Title: Sugarcane embryogenic callus after 14 days of maturation compared with the multiplication phase [1-298 of 597]

Embryogenic callus of the sugarcane hybrid cultivar SP80-3280 was compared before and after 14 days on a maturation treatment, during which somatic embryos begin to develop and differentiate. Somatic embryogenesis lets whole plants be regenerated from cultured cells. Proteins were identified against the genome of a haploid Saccharum spontaneum, one of the progenitors of modern sugarcane hybrids.

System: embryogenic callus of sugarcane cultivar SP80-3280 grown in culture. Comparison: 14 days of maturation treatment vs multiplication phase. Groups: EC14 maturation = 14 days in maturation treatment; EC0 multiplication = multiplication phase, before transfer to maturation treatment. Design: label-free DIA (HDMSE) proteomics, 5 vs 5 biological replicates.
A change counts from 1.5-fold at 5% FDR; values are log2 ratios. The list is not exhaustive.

Of 1632 proteins tested, 269 were higher and 328 lower in “EC14 maturation” than in “EC0 multiplication”.

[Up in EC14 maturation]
gene_or_accession	protein	log2_fold_change	same_direction_in	q
Sspon.07G0005790-1A	pyruvate decarboxylase 1	+7.8	5/5	8e-09
Sspon.06G0007580-1A	pyrophosphate--fructose 6-phosphate 1-phosphotransferase subunit alpha-like	+6.2	5/5	2e-10
Sspon.07G0002550-3C	glutamate synthase 2	+4.3	5/5	5e-06
Sspon.06G0007580-2B	pyrophosphate--fructose 6-phosphate 1-phosphotransferase subunit alpha-like	+4.1	5/5	3e-07
Sspon.02G0036200-1B	chlorophyll a-b binding protein 1, chloroplastic	+4.1	5/5	0.0003
Sspon.03G0020730-3D	histone H2B-like	+4.0	5/5	1e-10
Sspon.08G0021760-1B	pyrophosphate--fructose 6-phosphate 1-phosphotransferase subunit beta	+3.3	5/5	5e-09
Sspon.07G0016560-1A	stem-specific protein TSJT1-like	+3.3	5/5	4e-07
Sspon.04G0008070-3C	phenylalanine ammonia-lyase	+3.3	5/5	1e-05
Sspon.07G0016560-2C	stem-specific protein TSJT1-like	+3.3	5/5	4e-09
Sspon.08G0021760-2C	pyrophosphate--fructose 6-phosphate 1-phosphotransferase subunit beta	+3.1	5/5	4e-09
Sspon.01G0003170-1A	phosphoserine aminotransferase 1, chloroplastic-like	+3.1	5/5	1e-08
Sspon.01G0011850-1T	sucrose synthase 2	+3.1	5/5	4e-09
Sspon.03G0042170-2D	1-aminocyclopropane-1-carboxylate oxidase 1	+3.1	5/5	0.0006
Sspon.03G0006890-1P	ATP-dependent 6-phosphofructokinase 6	+3.1	5/5	4e-09
Sspon.03G0015040-1A	S-adenosylmethionine synthase 1	+3.1	5/5	1e-06
Sspon.03G0006820-1P	UDP-glycosyltransferase 88F3	+3.1	5/5	2e-05
Sspon.05G0029850-1B	ribulose bisphosphate carboxylase small chain, chloroplastic	+3.0	5/5	0.001
Sspon.05G0016350-1A	xylanase inhibitor protein 1	+2.8	5/5	3e-05
Sspon.02G0028740-2B	hypothetical protein SORBI_3008G131200	+2.8	5/5	6e-05
Sspon.07G0025720-1P	Calcium-dependent lipid-binding (CaLB domain) family protein	+2.7	5/5	2e-09
Sspon.01G0050630-1P	catalase isozyme 2	+2.6	5/5	2e-06
Sspon.06G0002400-1A	auxin-induced in root cultures protein 12	+2.6	5/5	0.002
Sspon.05G0009630-1A	MLP-like protein 423	+2.5	5/5	0.0003
Sspon.04G0020180-1A	Spermine synthase	+2.5	4/5	0.01
Sspon.06G0000920-2B	tricin synthase 1	+2.5	5/5	7e-05
Sspon.06G0003710-2B	sorbitol dehydrogenase	+2.5	5/5	9e-08
Sspon.06G0010980-1A	caffeic acid 3-O-methyltransferase	+2.4	5/5	0.0003
Sspon.01G0037840-1B	asparagine synthetase [glutamine-hydrolyzing] 1	+2.4	5/5	0.0003
Sspon.02G0037380-1P	ARP protein (REF)	+2.4	5/5	0.03
Sspon.07G0037810-1D	Alanine--tRNA ligase	+2.4	5/5	3e-07
Sspon.04G0004940-2B	Pyrophosphate--fructose 6-phosphate 1-phosphotransferase subunit alpha 2	+2.3	5/5	2e-06
Sspon.08G0002660-2B	peroxidase 16	+2.3	5/5	2e-07
Sspon.06G0003330-2B	biotin synthase	+2.3	5/5	7e-06
Sspon.06G0000200-2P	puromycin-sensitive aminopeptidase	+2.2	5/5	7e-07
Sspon.03G0009080-1A	Glutamate synthase 1	+2.2	5/5	2e-05
Sspon.04G0018870-2P	Mitogen-activated protein kinase 17	+2.2	5/5	0.001
Sspon.03G0030050-1B	NADH--cytochrome b5 reductase 1	+2.2	5/5	4e-06
Sspon.03G0028120-1B	stearoyl-[acyl-carrier-protein] 9-desaturase 2, chloroplastic	+2.1	5/5	8e-05
Sspon.01G0008860-2B	ricin B-like lectin R40G2	+2.1	5/5	2e-07
Sspon.01G0025920-4D	beta-glucosidase 7	+2.1	5/5	2e-06
Sspon.04G0020900-1A	L-lactate dehydrogenase	+2.0	5/5	0.0001
Sspon.02G0006430-2B	isocitrate lyase	+2.0	5/5	0.003
Sspon.01G0003120-3C	FAD-dependent urate hydroxylase-like	+2.0	5/5	7e-05
Sspon.06G0021590-2C	malate dehydrogenase, chloroplastic	+2.0	5/5	9e-07
Sspon.07G0010360-2B	ruBisCO large subunit-binding protein subunit alpha, chloroplastic	+2.0	5/5	3e-06
Sspon.08G0010800-1A	Pyrophosphate--fructose 6-phosphate 1-phosphotransferase subunit beta	+2.0	5/5	1e-06
Sspon.07G0018610-1A	glycine dehydrogenase (decarboxylating), mitochondrial-like	+2.0	5/5	2e-05
Sspon.01G0049620-1P	UDP-glucose 6-dehydrogenase 5	+1.9	5/5	1e-06
Sspon.02G0007310-1A	Nucleoside diphosphate kinase 1	+1.8	5/5	2e-06
Sspon.07G0005080-1P	cysteine proteinase inhibitor	+1.8	5/5	8e-05
Sspon.07G0005790-3D	pyruvate decarboxylase 1	+1.8	5/5	2e-07
Sspon.01G0000280-1A	tubulin beta-2 chain	+1.8	5/5	9e-06
Sspon.02G0001270-1P	stress-related protein	+1.8	5/5	2e-05
Sspon.06G0017440-1A	patatin-like protein 1	+1.8	5/5	0.002
Sspon.06G0000200-2D	puromycin-sensitive aminopeptidase	+1.8	5/5	9e-06
Sspon.04G0014500-1A	aspartate aminotransferase	+1.8	5/5	3e-08
Sspon.04G0016680-1A	pyrophosphate-energized vacuolar membrane proton pump	+1.8	5/5	2e-07
Sspon.01G0018000-1A	GDP-mannose 3,5-epimerase 1	+1.7	5/5	2e-05
Sspon.01G0003310-1A	1,2-dihydroxy-3-keto-5-methylthiopentene dioxygenase 2	+1.7	5/5	2e-06
Sspon.06G0005440-1A	D-3-phosphoglycerate dehydrogenase 3, chloroplastic-like	+1.7	5/5	2e-06
Sspon.02G0045790-1B	glycine-rich RNA binding protein	+1.7	5/5	0.0002
Sspon.03G0016270-1A	tubulin beta-5 chain	+1.7	5/5	2e-06
Sspon.07G0004610-1A	sulfite reductase [ferredoxin], chloroplastic	+1.7	5/5	3e-05
Sspon.04G0004750-2B	Aspartyl protease AED1	+1.7	5/5	6e-05
Sspon.04G0001460-1A	transmembrane 9 superfamily member 11	+1.7	5/5	6e-06
Sspon.04G0009480-1A	Ras-related protein RABB1a	+1.7	5/5	2e-05
Sspon.03G0015350-2B	putative pectinesterase/pectinesterase inhibitor 41	+1.7	5/5	0.02
Sspon.01G0025010-1P	glycine-rich RNA-binding protein 2	+1.6	5/5	0.0006
Sspon.06G0010980-2B	caffeic acid 3-O-Methyltransferase	+1.6	5/5	0.0004
Sspon.03G0028140-2C	sucrose-phosphate synthase	+1.6	5/5	0.0009
Sspon.08G0022480-1B	20 kDa chaperonin, chloroplastic-like	+1.6	5/5	6e-06
Sspon.01G0027630-2D	tubulin alpha-1 chain	+1.5	5/5	1e-05
Sspon.03G0013610-1A	peroxidase 72	+1.5	5/5	9e-05
Sspon.04G0002120-1A	subtilisin-like protease SBT1.4	+1.5	5/5	6e-05
Sspon.04G0002730-3D	ferredoxin--nitrite reductase, chloroplastic	+1.5	5/5	0.001
Sspon.01G0012920-1A	guanosine nucleotide diphosphate dissociation inhibitor At5g09550	+1.4	5/5	0.004
Sspon.07G0004440-2B	proline iminopeptidase	+1.4	5/5	8e-05
Sspon.08G0003020-1A	oxygen-evolving enhancer protein 1, chloroplastic	+1.4	5/5	0.01
Sspon.03G0033970-2C	40S ribosomal protein S4	+1.4	5/5	2e-06
Sspon.02G0016740-3C	phosphoenolpyruvate carboxylase 2	+1.4	5/5	0.009
Sspon.01G0047060-1B	heat shock 70 kDa protein BIP2	+1.4	5/5	0.0006
Sspon.03G0021200-1A	pyruvate decarboxylase 1	+1.4	5/5	1e-06
Sspon.07G0011510-4D	Heat shock 70 kDa protein 14	+1.4	5/5	7e-07
Sspon.03G0024550-3D	reticulon-like protein B1	+1.4	5/5	0.0002
Sspon.05G0000400-1A	oxalate--CoA ligase	+1.4	5/5	0.0001
Sspon.05G0014950-1A	Pyruvate dehydrogenase E1 component subunit alpha-3, chloroplastic	+1.4	4/4	0.02
Sspon.07G0020390-3D	putative disease resistance protein RGA1	+1.3	5/5	1e-05
Sspon.08G0009050-1A	ADP,ATP carrier protein 2, mitochondrial	+1.3	5/5	6e-05
Sspon.03G0029260-3D	actin-7	+1.3	5/5	0.0002
Sspon.03G0004290-4D	phosphoglycerate kinase, chloroplastic	+1.3	5/5	0.0005
Sspon.01G0030730-1A	dihydrolipoyllysine-residue acetyltransferase component 1 of pyruvate dehydrogenase complex, mitochondrial	+1.3	5/5	2e-05
Sspon.04G0008600-3C	acetolactate synthase small subunit 2, chloroplastic	+1.3	5/5	2e-05
Sspon.03G0028260-1P	glycine-rich RNA-binding protein 2	+1.3	5/5	5e-05
Sspon.03G0014960-1P	dihydrolipoyl dehydrogenase 1, mitochondrial	+1.3	5/5	0.001
Sspon.07G0007970-1A	tubulin beta-2 chain	+1.3	5/5	0.002
Sspon.01G0022650-1A	lysine--tRNA ligase	+1.3	5/5	1e-06
Sspon.08G0013210-1A	probable polygalacturonase	+1.3	5/5	0.0006
Sspon.01G0027140-2C	actin-1	+1.3	5/5	2e-06
Sspon.04G0004330-1A	aldehyde dehydrogenase family 2 member B7, mitochondrial-like	+1.2	5/5	0.0002
Sspon.01G0025930-3C	beta-glucosidase 7	+1.2	5/5	8e-05
Sspon.08G0002580-1T	xyloglucan endotransglucosylase/hydrolase protein 24	+1.2	5/5	0.003
Sspon.06G0003940-1A	probable L-ascorbate peroxidase 4, peroxisomal	+1.2	5/5	0.0004
Sspon.06G0014070-4D	probable bifunctional methylthioribulose-1-phosphate dehydratase/enolase-phosphatase E1	+1.2	5/5	0.0007
Sspon.06G0012930-1A	fructokinase-2	+1.2	5/5	4e-07
Sspon.01G0017210-1T	alanine aminotransferase 2	+1.2	5/5	1e-05
Sspon.04G0025740-1B	copper transport protein ATX1-like	+1.2	5/5	0.0001
Sspon.02G0026050-3C	Glutamate--glyoxylate aminotransferase 1	+1.2	5/5	3e-05
Sspon.01G0012260-1A	EF hand family protein	+1.1	5/5	0.003
Sspon.01G0009220-3P	peroxidase 70	+1.1	5/5	0.008
Sspon.01G0052330-1C	pyruvate decarboxylase 2	+1.1	5/5	1e-06
Sspon.02G0001270-1A	stress-related protein	+1.1	5/5	0.0006
Sspon.01G0051970-1C	heat shock cognate 70 kDa protein 2	+1.1	5/5	1e-05
Sspon.01G0032780-1A	glutathione S-transferase 1	+1.1	5/5	0.0002
Sspon.01G0027630-1A	tubulin alpha-1 chain	+1.1	5/5	0.001
Sspon.04G0001470-1A	aspartate aminotransferase, chloroplastic	+1.1	5/5	0.0001
Sspon.04G0003870-1A	Pyruvate dehydrogenase E1 component alpha subunit	+1.1	5/5	1e-05

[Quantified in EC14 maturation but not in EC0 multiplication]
id	protein_name	replicates_detected
Sspon.02G0049530-1C	Histone H4	5/5
Sspon.01G0034840-2C	cell division cycle protein 48 homolog	5/5
Sspon.04G0023800-2C	probable phospholipid hydroperoxide glutathione peroxidase	5/5
Sspon.06G0002660-1A	60S ribosomal protein L17	5/5
Sspon.07G0017060-1P	2-isopropylmalate synthase B	5/5
Sspon.02G0008310-1T	UDP-glucose pyrophosphorylase	5/5
Sspon.01G0022760-3C	chlorophyll a-b binding protein, chloroplastic	5/5
Sspon.06G0006520-3C	cell division cycle protein 48 homolog	5/5
Sspon.07G0019260-1A	fructose-bisphosphate aldolase, chloroplastic	5/5
Sspon.01G0053990-2D	26S proteasome non-ATPase regulatory subunit 13 homolog B-like	5/5
Sspon.04G0014930-1P	elongation factor 1-gamma 3	5/5
Sspon.03G0015850-1A	S-adenosylmethionine synthase 3	5/5
Sspon.02G0019880-2B	photosystem I reaction center subunit IV A	5/5
Sspon.07G0002040-2B	chlorophyll a-b binding protein M9, chloroplastic	5/5
Sspon.06G0017490-1A	Splicing factor U2af large subunit A	5/5
Sspon.08G0003190-2B	cysteine protease Mir1	5/5
Sspon.05G0001060-1A	chlorophyll a-b binding protein CP24 10B, chloroplastic	5/5
Sspon.07G0001660-2C	T-complex protein 1 subunit theta	5/5
Sspon.05G0030670-1P	macrophage migration inhibitory factor homolog isoform X1	5/5
Sspon.01G0037240-2C	40S ribosomal protein S20-2-like	5/5
Sspon.03G0036650-1B	NADP-dependent malic enzyme, chloroplastic	5/5
Sspon.03G0029670-1B	fructose-bisphosphate aldolase, cytoplasmic isozyme	5/5
Sspon.07G0037760-1D	Argininosuccinate synthase, chloroplastic	5/5
Sspon.06G0016650-1A	xylanase inhibitor protein 2-like	5/5
Sspon.05G0015870-1A	ATP-dependent (S)-NAD(P)H-hydrate dehydratase	5/5
Sspon.07G0021630-1B	Aspartic proteinase A1	5/5
Sspon.01G0052180-1C	L-ascorbate peroxidase 1, cytosolic	5/5
Sspon.01G0007760-1A	glutamine synthetase root isozyme 5	5/5
Sspon.01G0030800-1A	predicted protein	5/5
Sspon.02G0009560-3C	ras-related protein RABA3	5/5
Sspon.06G0006290-2C	betaine aldehyde dehydrogenase	5/5
Sspon.02G0049990-1C	ribosomal protein L35A	5/5
Sspon.07G0027630-1B	cytochrome b5	5/5
Sspon.04G0022540-2D	pyrophosphate--fructose 6-phosphate 1-phosphotransferase subunit beta	5/5

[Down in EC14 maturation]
id	protein_name	log2_fold_change	same_direction_in	q
Sspon.02G0013220-3P	alpha-amylase isozyme 3B	-4.8	5/5	9e-08
Sspon.03G0040280-1C	pathogenesis-related protein	-4.8	5/5	3e-05
Sspon.03G0000020-2B	Glucan endo-1,3-beta-glucosidase GII	-4.7	5/5	9e-06
Sspon.01G0025350-1A	plasma membrane ATPase 1	-4.1	5/5	4e-09
Sspon.01G0003390-2B	late embryogenesis abundant protein D-34	-4.0	5/5	5e-06
Sspon.01G0003390-1A	late embryogenesis abundant protein D-34	-3.9	5/5	1e-05
Sspon.04G0002100-2B	Lysine-ketoglutarate reductase/saccharopine dehydrogenase1	-3.4	5/5	4e-05
Sspon.07G0007320-4D	Pi starvation-induced protein	-3.4	5/5	9e-05
Sspon.04G0026090-1B	late embryogenesis abundant protein D-34-like	-3.3	5/5	1e-05
Sspon.07G0024690-1T	late embryogenesis abundant protein EMB564	-3.0	4/4	0.0002
Sspon.04G0014130-2D	embryonic protein DC-8	-2.9	5/5	4e-05
Sspon.04G0014130-1A	embryonic protein DC-8	-2.9	5/5	4e-06
Sspon.04G0017870-1A	SNF1-related protein kinase regulatory subunit gamma-like PV42a	-2.8	5/5	1e-06
Sspon.04G0007950-1P	aquaporin PIP2-5	-2.8	5/5	4e-05
Sspon.05G0038670-1D	seed biotin-containing protein SBP65	-2.7	5/5	3e-07
Sspon.04G0018190-2B	putative leucine-rich repeat receptor-like kinase	-2.7	5/5	6e-08
Sspon.06G0022750-2C	11 kDa late embryogenesis abundant protein	-2.6	5/5	2e-06
Sspon.04G0017870-2B	SNF1-related protein kinase regulatory subunit gamma-like PV42a	-2.6	5/5	1e-06
Sspon.07G0009340-2B	dehydrin	-2.6	5/5	7e-06
Sspon.01G0021020-1A	low-temperature-induced 65 kDa protein	-2.5	5/5	4e-07
Sspon.06G0002660-3D	60S ribosomal protein L17	-2.5	5/5	1e-07
Sspon.04G0008670-3P	chitinase	-2.5	5/5	7e-07
Sspon.04G0001910-2B	probable alpha,alpha-trehalose-phosphate synthase	-2.5	5/5	4e-05
Sspon.01G0052010-1P	heat shock cognate 70 kDa protein	-2.4	5/5	4e-09
Sspon.01G0035630-1P	Vicilin-like seed storage protein	-2.4	5/5	2e-06
Sspon.01G0021020-3C	low-temperature-induced 65 kDa protein	-2.4	5/5	3e-07
Sspon.04G0023800-1B	probable phospholipid hydroperoxide glutathione peroxidase	-2.4	5/5	6e-09
Sspon.04G0020320-1A	UTP--glucose-1-phosphate uridylyltransferase	-2.3	5/5	2e-06
Sspon.01G0038140-1B	vicilin-like seed storage protein At2g28490	-2.3	5/5	4e-05
Sspon.07G0011410-3D	hexokinase-7	-2.2	5/5	6e-06
Sspon.02G0013220-2P	alpha-amylase isozyme 3B	-2.2	5/5	0.0006
Sspon.08G0009820-1A	binding	-2.2	5/5	0.0001
Sspon.01G0012990-1A	pyruvate, phosphate dikinase 2 isoform X1	-2.2	5/5	0.0004
Sspon.08G0014780-2D	Dehydrin family protein expressed	-2.1	5/5	4e-05
Sspon.06G0001460-1A		-2.1	5/5	4e-05
Sspon.02G0022190-2B	nitrile-specifier protein 5	-2.1	5/5	3e-06
Sspon.04G0017510-3C	Cullin-associated NEDD8-dissociated protein 1	-2.1	5/5	1e-06
Sspon.03G0024550-1T	P-loop containing nucleoside triphosphate hydrolase superfamily protein	-2.1	5/5	1e-05
Sspon.05G0010500-1A	glutamate decarboxylase	-2.1	5/5	9e-05
Sspon.03G0009270-1A	universal stress protein A-like protein	-2.1	5/5	7e-06
Sspon.05G0020400-3P	alpha-L-arabinofuranosidase 1	-2.0	5/5	7e-07
Sspon.03G0032050-1B	seed maturation protein PM41	-2.0	5/5	6e-05
Sspon.02G0026790-1A	xylanase inhibitor protein 1	-2.0	5/5	0.0001
Sspon.07G0037860-1D	Alanine--tRNA ligase	-2.0	5/5	9e-06
Sspon.07G0022540-1P	chaperone protein ClpB1	-2.0	5/5	0.0003
Sspon.07G0010050-1P	ERBB-3 BINDING PROTEIN 1	-1.9	5/5	2e-07
Sspon.05G0028860-2C	late embryogenesis abundant protein D-34-like	-1.9	5/5	0.0004
Sspon.02G0015060-1P	alpha,alpha-trehalose-phosphate synthase	-1.8	4/4	2e-05
Sspon.01G0054990-1C	predicted protein	-1.8	5/5	9e-05
Sspon.02G0013220-1P	alpha-amylase isozyme 3D	-1.8	5/5	2e-05
Sspon.07G0012310-1A	cysteine-rich repeat secretory protein 55-like	-1.8	5/5	0.0002
Sspon.01G0003890-2B	embryonic protein DC-8	-1.7	5/5	7e-05
Sspon.05G0012720-2B	putative metal-nicotianamine transporter YSL5	-1.7	5/5	0.006
Sspon.01G0029940-1P	Indole-3-acetaldehyde oxidase	-1.7	5/5	9e-06
Sspon.08G0008320-2B	reticulon-like protein B2	-1.7	5/5	0.0002
Sspon.01G0021020-2B	low-temperature-induced 65 kDa protein	-1.7	5/5	2e-05
Sspon.03G0015020-3C	peroxidase 1	-1.7	5/5	5e-05
Sspon.01G0038520-1B	outer envelope pore protein 16-2, chloroplastic	-1.7	5/5	7e-05
Sspon.01G0016500-2B	Calcium-binding EF-hand family protein	-1.7	5/5	5e-05
Sspon.02G0034650-1B	zeamatin-like protein	-1.6	5/5	0.001
Sspon.01G0011360-3C	serine/threonine-protein kinase SAPK1	-1.6	5/5	0.0003
Sspon.07G0023190-1B	UPF0098 protein	-1.6	5/5	5e-06
Sspon.02G0007660-2C	Serine carboxypeptidase-like	-1.6	5/5	1e-05
Sspon.07G0006830-3C	phosphoglucan, water dikinase, chloroplastic-like	-1.6	5/5	4e-05
Sspon.03G0005630-3C	lysosomal Pro-X carboxypeptidase	-1.5	5/5	1e-05
Sspon.02G0002410-1A	11-beta-hydroxysteroid dehydrogenase 1B	-1.5	5/5	0.006
Sspon.06G0019020-2B	glucan endo-1,3-beta-glucosidase	-1.5	5/5	5e-05
Sspon.04G0007360-1A	hsp70-Hsp90 organizing protein	-1.5	5/5	1e-05
Sspon.04G0002980-1A	protein EXORDIUM	-1.5	5/5	1e-05
Sspon.08G0016410-1A	histone H1	-1.5	5/5	8e-05
Sspon.02G0002400-1A	11-beta-hydroxysteroid dehydrogenase 1B	-1.5	5/5	0.01
Sspon.01G0049290-3D	phytochrome C	-1.5	5/5	0.0003
Sspon.02G0040370-1B	hypothetical protein EJB05_26816, partial	-1.5	5/5	1e-05
Sspon.05G0012390-2B	glycine--tRNA ligase, mitochondrial 1	-1.5	5/5	2e-07
Sspon.07G0007080-2P	Soluble inorganic pyrophosphatase	-1.5	5/5	5e-05
Sspon.01G0001120-1A	subtilisin-like protease SBT1.2	-1.5	5/5	0.0003
Sspon.05G0012960-1A	uncharacterized protein LOC8070821	-1.5	5/5	0.0005
Sspon.03G0029260-1B	Actin-7	-1.5	5/5	0.0002
Sspon.05G0006050-1A	Glutamate dehydrogenase 2, mitochondrial	-1.5	5/5	2e-05
Sspon.07G0013660-3D	glucose and ribitol dehydrogenase homolog	-1.5	5/5	0.001
Sspon.01G0051970-1P	heat shock cognate 70 kDa protein 2	-1.5	5/5	0.0002
Sspon.04G0007950-1A	aquaporin PIP2-4	-1.5	5/5	0.0001
Sspon.02G0047360-2D	GDSL esterase/lipase	-1.5	5/5	2e-06
Sspon.04G0026930-2D	predicted protein	-1.4	5/5	0.002
Sspon.02G0010980-1A	probable glucan endo-1,3-beta-glucosidase A6	-1.4	5/5	0.0002
Sspon.03G0015810-1A	heat shock cognate 70 kDa protein	-1.4	5/5	0.0001
Sspon.07G0004060-1A	chaperone protein ClpB1	-1.4	5/5	0.0007
Sspon.01G0017210-1A	alanine aminotransferase 2	-1.4	5/5	0.003
Sspon.06G0027590-2C	basic 7S globulin	-1.4	5/5	2e-05
Sspon.03G0028290-2C	cysteine proteinase inhibitor 4-like	-1.4	5/5	0.0001
Sspon.08G0002570-1T	probable xyloglucan endotransglucosylase/hydrolase protein 23	-1.4	5/5	0.0006
Sspon.04G0008670-4P	chitinase	-1.4	5/5	4e-06
Sspon.06G0007310-4D	Phosphoenolpyruvate carboxylase 2	-1.4	5/5	0.002
Sspon.05G0008640-1P	Cellulase (glycosyl hydrolase family 5) protein	-1.4	5/5	6e-06
Sspon.03G0036770-1B	venom phosphodiesterase 2-like	-1.4	5/5	7e-05
Sspon.06G0006230-1A	uncharacterized protein LOC8075383	-1.4	5/5	7e-05
Sspon.03G0022700-2B	AChain A, Cytokinin Dehydrogenase 1	-1.4	5/5	0.001
Sspon.02G0029860-2B	serine hydroxymethyltransferase 4-like	-1.4	5/5	8e-05
Sspon.01G0005150-1A	inositol-3-phosphate synthase	-1.4	4/4	0.0008
Sspon.01G0008640-2B	late embryogenesis abundant protein 1	-1.4	5/5	0.0001
Sspon.03G0006750-2B	NADP-dependent malic enzyme	-1.3	5/5	9e-07
Sspon.05G0007550-3C	Phosphoenolpyruvate carboxylase family protein	-1.3	5/5	0.001
Sspon.01G0026700-1P	SWIB/MDM2 domain containing protein	-1.3	5/5	0.004
Sspon.02G0020250-3C	CASP-like protein 1D1	-1.3	3/3	0.04
Sspon.03G0015020-1A	peroxidase 5-like	-1.3	5/5	0.0007
Sspon.07G0013660-2B	glucose and ribitol dehydrogenase homolog	-1.3	5/5	0.004
Sspon.05G0000690-1A	stem-specific protein TSJT1	-1.3	5/5	9e-06
Sspon.05G0036460-1C	peroxidase 4-like isoform X3	-1.3	5/5	0.0002
Sspon.02G0040660-1B	proteasome subunit beta type 7-A precursor	-1.3	5/5	0.0004
Sspon.07G0013790-4D	aspartic proteinase	-1.3	5/5	0.0002
Sspon.01G0055900-1C	methyl-CpG-binding domain-containing protein 11	-1.3	5/5	0.0001
Sspon.05G0010010-2B	aldose 1-epimerase	-1.3	5/5	0.0006
Sspon.04G0003150-1A	PLAT domain-containing protein 3	-1.3	5/5	0.0008
Sspon.07G0023130-1B	aldose reductase	-1.2	5/5	0.003
Sspon.05G0032150-1C	Peroxygenase 2	-1.2	5/5	0.0009
Sspon.01G0046430-1B	DUF21 domain-containing protein At2g14520	-1.2	4/4	0.003
Sspon.02G0031690-4D	methyl binding domain105	-1.2	5/5	0.0002
Sspon.03G0007240-2D	oil body-associated protein 2B	-1.2	5/5	0.002

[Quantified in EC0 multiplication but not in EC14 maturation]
id	protein_name	replicates_detected
Sspon.02G0049520-2D	histone H4	5/5
Sspon.02G0001740-1P	histone H2B.1	5/5
Sspon.03G0025980-5P	cationic peroxidase SPC4-like	5/5
Sspon.01G0025920-1A	beta-glucosidase 8	5/5
Sspon.04G0002070-1A	Lysine-ketoglutarate reductase/saccharopine dehydrogenase1	5/5
Sspon.07G0009150-2B	Lichenase-2	5/5
Sspon.05G0025240-2C	ras-related protein Rab-2-B	5/5
Sspon.01G0055530-1C	proteasome subunit alpha type-2	5/5
Sspon.06G0012450-2B	Programmed cell death protein 4	5/5
Sspon.08G0002660-3C	peroxidase 16	5/5
Sspon.04G0010770-3C	40S ribosomal protein S14	5/5
Sspon.04G0017510-4D	Cullin-associated NEDD8-dissociated protein 1	5/5
Sspon.07G0028350-1B	2-isopropylmalate synthase A	5/5
Sspon.05G0015190-4D	arginase 1, mitochondrial	5/5
Sspon.06G0022230-2C	late embryogenesis abundant protein D-34-like	5/5
Sspon.03G0022790-1A	mitochondrial-processing peptidase subunit alpha-like	5/5
Sspon.03G0003590-3P	Protein RETICULATA-RELATED 5, chloroplastic	5/5
Sspon.04G0021450-2P	inactive leucine-rich repeat receptor-like serine/threonine-protein kinase At1g60630	5/5
Sspon.02G0021520-2B	Protein transport protein SEC13 homolog B	5/5
Sspon.05G0007530-2P	polyadenylate-binding protein 2	5/5
Sspon.06G0022230-3D	late embryogenesis abundant protein D-34-like	5/5
Sspon.03G0019770-1P	16.9 kDa class I heat shock protein 1	5/5
Sspon.03G0007740-1A	mitochondrial outer membrane protein porin 4	5/5
Sspon.04G0002660-1P	mitochondrial phosphate carrier protein 3, mitochondrial	5/5
Sspon.03G0022180-2C	eukaryotic translation initiation factor 3 subunit M-like	5/5
Sspon.02G0041560-1B	methylmalonate-semialdehyde dehydrogenase [acylating], mitochondrial	5/5
Sspon.05G0004890-1A	dihydrolipoyllysine-residue succinyltransferase component of 2-oxoglutarate dehydrogenase complex	5/5
Sspon.03G0022800-1P	ATP-dependent 6-phosphofructokinase 6-like	5/5
Sspon.07G0017570-1A	V-type proton ATPase subunit C	5/5

Photosynthetic proteins rise after maturation, among them chlorophyll a-b binding proteins, the Rubisco small chain and a photosystem I subunit, consistent with greening tissue. So do enzymes of sugar breakdown and fermentation such as pyruvate decarboxylase and pyrophosphate-dependent phosphofructokinase. Late embryogenesis abundant proteins, dehydrins, vicilin-like storage proteins and lysine-ketoglutarate reductase/saccharopine dehydrogenase fall, and because callus is a mixture of cells, part of the change may reflect a shift in cell types.